Hspg2, Basement membrane-specific heparan sulfate proteoglycan core protein in Mus musculus (entries 1 to 218 of 436)

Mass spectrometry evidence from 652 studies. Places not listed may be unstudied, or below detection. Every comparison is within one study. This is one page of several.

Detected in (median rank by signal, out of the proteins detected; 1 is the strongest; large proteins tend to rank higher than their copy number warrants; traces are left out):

lung fibroblasts: #11 of 7100 (1 study)
podocytes: #22 of 7400 (1 study)
nucleus pulposus: #29 of 4300 (1 study)
middle cerebral artery: #16 of 1100 (1 study)
thoracic aorta: #37 of 4400 (2 studies, 36 to 38)
cerebral microvessels: #27 of 2300 (1 study)
small mesenteric artery: #19 of 1100 (1 study)
kidney glomerulus: #63 of 8800 (1 study)
cardiac endothelial cells: #32 of 2100 (1 study)
ear dermis: #31 of 2000 (1 study)
skin fibroblasts: #56 of 5400 (1 study)
glomeruli: #78 of 9700 (1 study)
cornea (Mus musculus with Homo sapiens): #24 of 830 (1 study)
aortic root: #42 of 2400 (1 study)
amniotic fluid: #21 of 530 (1 study)
aortic arch: #38 of 1700 (3 studies, 24 to 45)
aorta: #56 of 2800 (6 studies, 16 to 200)
hepatocellular carcinoma tumor: #36 of 1100 (1 study)
sciatic nerve: #95 of 6400 (5 studies, 9 to 180)
colon (Mus musculus with Citrobacter rodentium): #82 of 4700 (1 study)
cecum: #94 of 4200 (1 study)
forepaw: #88 of 3500 (1 study)
flexor digitorum brevis muscle: #67 of 1700 (1 study)
back skin dermis: #78 of 1900 (1 study)
diaphragm: #140 of 6100 (1 study)
pulmonary artery smooth muscle cells: #87 of 2200 (1 study)
submandibular gland: #120 of 3900 (1 study)
superior mesenteric artery: #94 of 2400 (1 study)
proximal colon: #150 of 5900 (1 study)
epididymal white adipose tissue: #140 of 4800 (5 studies, 44 to 290)
visceral adipose tissue: #160 of 6300 (2 studies, 89 to 240)
gonadal adipose tissue: #170 of 6400 (1 study)
glomerulus: #140 of 4200 (5 studies, 46 to 890)
muscle: #130 of 3500 (3 studies, 82 to 290)
TtT/GF cells: #97 of 2000 (1 study)
cortical astrocytes: #180 of 6500 (1 study)
right atrium: #180 of 5500 (2 studies, 170 to 190)
kidney tubules: #190 of 6100 (2 studies, 160 to 220)
triceps brachii muscle: #110 of 2000 (1 study)
colon: #150 of 3300 (12 studies, middle half 94 to 530)
subcutaneous adipose tissue: #220 of 6200 (2 studies, 180 to 260)
dorsal root ganglion: #250 of 7900 (3 studies, 230 to 310)
sublingual gland: #180 of 3900 (1 study)
EpH4 cells: #120 of 1800 (1 study)
LLC cells: #230 of 5500 (1 study)
left atrium: #230 of 5300 (2 studies, 200 to 250)
fibroblasts: #280 of 7900 (1 study)
cornea: #100 of 1000 (2 studies, 31 to 180)
ML-1 cells: #280 of 7000 (1 study)
MEF cells: #240 of 5100 (1 study)
intestinal smooth muscle: #100 of 960 (1 study)
left ventricle: #230 of 4700 (6 studies, 56 to 430)
distal colon: #270 of 6000 (1 study)
right ventricle: #240 of 4800 (4 studies, 150 to 430)
hepatoma cells: #340 of 8600 (1 study)
somites: #330 of 7500 (1 study)
back skin: #240 of 3600 (1 study)
anterior presomitic mesoderm: #350 of 7500 (1 study)
extensor digitorum longus muscle: #240 of 3400 (2 studies, 110 to 360)
ileum: #160 of 1600 (3 studies, 84 to 220)
cardiac outflow tract: #330 of 6200 (1 study)
kidney: #300 of 5100 (26 studies, middle half 160 to 760)
heart: #240 of 3300 (38 studies, middle half 100 to 380)
cecal submucosal edema: #190 of 2100 (1 study)
stomach: #400 of 7700 (3 studies, 230 to 410)
adipose tissue: #390 of 6500 (1 study)
cochlea: #170 of 1300 (1 study)
humerus: #77 of 240 (1 study)
plantaris muscle: #85 of 300 (1 study)
posterior presomitic mesoderm: #430 of 7400 (1 study)
heart left ventricle: #240 of 2200 (7 studies, 44 to 330)
ascites: #190 of 1500 (2 studies, 120 to 260)
kidney cortex: #220 of 1700 (2 studies, 160 to 280)
brown adipose tissue: #330 of 3800 (12 studies, middle half 160 to 490)
thalamus: #500 of 8800 (1 study)
ileum (Mus musculus with Schistosoma mansoni): #180 of 1100 (1 study)
lymph node fibroblastic reticular cells: #290 of 2800 (1 study)
skeletal muscle fibers: #220 of 1500 (3 studies, 130 to 980)
lacrimal gland: #220 of 1500 (1 study)
large intestine: #490 of 7300 (1 study)
carotid artery: #100 of 300 (1 study)
heart infarct border zone: #320 of 2900 (1 study)
subcutaneous white adipose tissue: #470 of 6100 (3 studies, 210 to 620)
pancreatic ductal adenocarcinoma xenograft (Homo sapiens with Mus musculus): #320 of 2800 (1 study)
reprogrammed hepatocytes: #380 of 3800 (1 study)
quadriceps muscle: #390 of 3100 (3 studies, 100 to 650)
embryo head: #610 of 7400 (1 study)
ovary: #600 of 6900 (2 studies, 88 to 1100)
abscess interface (Mus musculus with Staphylococcus aureus): #340 of 2200 (1 study)
mammary xenograft tumor (Homo sapiens with Mus musculus): #650 of 8100 (1 study)
lung tumor: #510 of 5000 (2 studies, 26 to 990)
spleen: #600 of 7000 (10 studies, middle half 310 to 1500)
muscle stem cells: #610 of 6900 (1 study)
cerebrospinal fluid: #230 of 900 (8 studies, middle half 210 to 260)
jejunum: #570 of 5400 (3 studies, 220 to 960)
head: #600 of 5800 (1 study)
pericytes: #560 of 5000 (1 study)
skeletal muscle: #460 of 3200 (16 studies, middle half 210 to 640)
soleus muscle: #420 of 2700 (9 studies, middle half 270 to 560)
embryonic heart ventricle: #180 of 500 (1 study)
skin: #420 of 2600 (4 studies, 140 to 840)
mIMCD-3 cells: #590 of 5100 (2 studies, 280 to 910)
tibialis anterior muscle: #380 of 1900 (4 studies, 340 to 490)
kidney abscess (Mus musculus with Staphylococcus aureus): #400 of 2100 (1 study)
lung: #620 of 5000 (21 studies, middle half 94 to 740)
liver endothelial cells: #570 of 4100 (1 study)
embryo: #680 of 5700 (1 study)
spinal cord neural stem cells: #660 of 5400 (1 study)
urine: #230 of 610 (5 studies, 72 to 280)
tendon: #510 of 3000 (2 studies, 140 to 880)
intestinal crypt (Paneth cell-enriched): #300 of 1000 (1 study)
rectus femoris muscle: #500 of 2700 (1 study)
gastrocnemius muscle: #500 of 2700 (7 studies, 210 to 770)
Y1 cells: #580 of 3400 (1 study)
intestine: #770 of 6000 (4 studies, 110 to 1200)
iKras PDAC cells: #730 of 5100 (1 study)
CLU177 cells: #690 of 4100 (1 study)
medial prefrontal cortex: #530 of 2400 (1 study)
embryonic fibroblasts: #840 of 5900 (24 studies, middle half 440 to 2000)
thymus: #970 of 7900 (2 studies, 930 to 1000)
E0771 cells: #860 of 6000 (1 study)
blood serum: #320 of 790 (2 studies, 310 to 320)
renal proximal tubule cells: #520 of 2000 (1 study)
small intestine: #890 of 6000 (2 studies, 770 to 1000)
paw skin: #980 of 6900 (2 studies, 740 to 1200)
retina: #820 of 4400 (5 studies, 390 to 3600)
CGR8 cells: #1000 of 6000 (1 study)
3T3-L1 adipocytes: #750 of 3000 (1 study)
liver: #990 of 4800 (83 studies, middle half 480 to 1400)
gonadal white adipocytes: #1200 of 7600 (1 study)
blood plasma: #470 of 1100 (6 studies, 97 to 710)
muscle-tendon junction: #850 of 3400 (1 study)
gastruloids: #1000 of 5000 (1 study)
circle of Willis: #930 of 4000 (1 study)
tenocytes: #1200 of 6200 (1 study)
cardiomyocytes: #960 of 3900 (2 studies, 870 to 1000)
periodontal ligament: #340 of 500 (1 study)
NIH-3T3 cells: #1100 of 5300 (6 studies, 300 to 2100)
calvaria: #1100 of 4600 (1 study)
kidney medullary cells: #1000 of 4200 (1 study)
pancreas: #1300 of 7000 (3 studies, 690 to 1300)
gonadal white adipose tissue: #520 of 1000 (1 study)
intestinal crypts: #990 of 3800 (2 studies, 300 to 1700)
intestinal villus: #520 of 1000 (1 study)
hippocampal graft (Homo sapiens with Mus musculus): #1400 of 7600 (1 study)
blood myeloid cells: #1300 of 6000 (1 study)
lens: #950 of 3100 (2 studies, 470 to 1400)
bone marrow stromal cells: #480 of 800 (1 study)
intestinal organoids: #1000 of 3600 (2 studies, 410 to 1700)
tail tendon: #830 of 2300 (1 study)
hypothalamus: #1400 of 6200 (4 studies, 800 to 2000)
neuroblastoma tumor: #1600 of 8200 (2 studies, 1100 to 2100)
lung endothelial cells: #540 of 900 (1 study)
NCU10K cells: #1100 of 3600 (1 study)
testis: #1400 of 5500 (8 studies, middle half 1100 to 1900)
prefrontal cortex: #1400 of 5600 (4 studies, 330 to 2000)
alveolar type 2 cells: #1200 of 3700 (1 study)
neocortex: #1400 of 5100 (1 study)
trachea: #710 of 1300 (1 study)
brain: #1500 of 5700 (32 studies, middle half 730 to 2300)
spinal cord: #1200 of 3400 (4 studies, 610 to 2300)
cerebral cortex: #1600 of 5600 (12 studies, middle half 810 to 2600)
pancreatic cancer cells: #1800 of 7100 (1 study)
striatum: #1700 of 6100 (6 studies, 550 to 4200)
NSC-34 cells: #1800 of 6300 (1 study)
prostate: #1200 of 3100 (2 studies, 960 to 1500)
C2C12 cells: #1800 of 6100 (2 studies, 1600 to 1900)
liver sinusoidal endothelial cells: #1900 of 6500 (1 study)
neural stem cells: #1500 of 4000 (3 studies, 470 to 5300)
blastocyst: #1600 of 4300 (2 studies, 1300 to 1800)
neural progenitor cells: #1600 of 4600 (2 studies, 900 to 2400)
MPC3 cells: #1300 of 2500 (1 study)
C2C12 myotubes: #1500 of 3700 (4 studies, 580 to 1900)
hippocampus: #1800 of 4800 (27 studies, middle half 960 to 2200)
primary myoblasts: #1800 of 5000 (2 studies, 260 to 3400)
bone marrow: #1700 of 4400 (4 studies, 1100 to 1800)
bone marrow-derived macrophages: #2400 of 7800 (3 studies, 1500 to 3800)
lineage-negative bone marrow cells: #1800 of 4000 (1 study)
olfactory bulb: #1700 of 3600 (3 studies, 820 to 2900)
liver-recruited macrophages: #1900 of 4600 (1 study)
gastric epithelial cells: #1900 of 4400 (1 study)
MH22a cells: #2300 of 6300 (1 study)
cortex: #1900 of 4200 (1 study)
AML cells: #2300 of 5600 (1 study)
primary neurons: #2900 of 9200 (1 study)
B16-F10 cells: #2600 of 7400 (1 study)
neural retina: #2400 of 6200 (2 studies, 1800 to 3100)
cerebellum: #2400 of 6000 (7 studies, 1700 to 3800)
CD8+ T cells: #2700 of 7700 (3 studies, 1900 to 4600)
femur: #2000 of 3700 (2 studies, 19 to 3900)
marginal zone B cells: #2300 of 4900 (1 study)
splenic marginal zone B cells: #2300 of 4900 (1 study)
embryonic stem cells: #2400 of 5300 (19 studies, middle half 1100 to 2900)
preosteoclasts: #2500 of 5600 (1 study)
cortical thymic epithelial cells: #1900 of 2900 (1 study)
Pfa1 embryonic fibroblasts: #1900 of 2800 (1 study)
forebrain: #3100 of 7600 (1 study)
colon epithelial cells: #2700 of 5800 (4 studies, 1500 to 4400)
glomerular endothelial cells: #2300 of 4000 (1 study)
bEnd.3 cells: #2700 of 5300 (2 studies, 2600 to 2800)
calvarial osteoblasts: #2500 of 4800 (1 study)
Pfa1 cells: #2400 of 4100 (1 study)
hippocampal CA pyramidal cell layer: #2300 of 3800 (1 study)
mesangial cells: #2300 of 3500 (1 study)
frontal cortex: #2900 of 5400 (2 studies, 2700 to 3200)
cortical neurons: #3300 of 6600 (2 studies, 1400 to 5200)
forearm bone: #3200 of 6400 (1 study)
cortical GFP-negative cells: #2500 of 3900 (2 studies, 2200 to 2800)
KP-1 cells: #2400 of 3600 (1 study)
lung adenocarcinoma cells: #3000 of 5500 (1 study)
GT1-7 cells: #2700 of 4200 (1 study)
hepatocytes: #3100 of 5500 (2 studies, 1600 to 4500)
brain endothelial cells: #3100 of 5500 (1 study)
cortico-hippocampal neurons: #2600 of 3800 (1 study)
pancreatic cancer organoids: #3100 of 5100 (1 study)
LM3 cells: #3300 of 5800 (1 study)
cultured microglia: #3700 of 7000 (1 study)
peritoneal macrophages: #4100 of 6800 (1 study)